Title: PA14_48770 Putative transcriptional regulator in Pseudomonas aeruginosa

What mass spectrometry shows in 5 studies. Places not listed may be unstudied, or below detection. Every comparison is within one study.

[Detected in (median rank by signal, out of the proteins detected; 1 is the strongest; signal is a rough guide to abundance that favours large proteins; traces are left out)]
- cultured cells	#1900 of 3600 (2 studies, 1800 to 2000)

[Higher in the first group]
- 10 µM calprotectin vs untreated — Pseudomonas aeruginosa PA14 cells grown in metal-replete chemically defined medium — 1.8× (n=5)

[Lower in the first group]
- SsoPox W263I lactonase vs inactive SsoPox 5A8 — Pseudomonas aeruginosa PA14 cultures — 44× (n=4)
- GcL lactonase vs inactive SsoPox 5A8 — Pseudomonas aeruginosa PA14 cultures — 22× (n=4)
- SsoPox W263I plus GcL lactonases vs inactive SsoPox 5A8 — Pseudomonas aeruginosa PA14 cultures — 22× (n=4)
- nutrient-replete growth vs 48 h nitrogen starvation — Pseudomonas aeruginosa UCBPP-PA14 cells in MOPS minimal medium — 2.3× (n=4)
- 6 h vs 1 h of growth — Pseudomonas aeruginosa PA14 liquid cultures — 1.5× (n=4)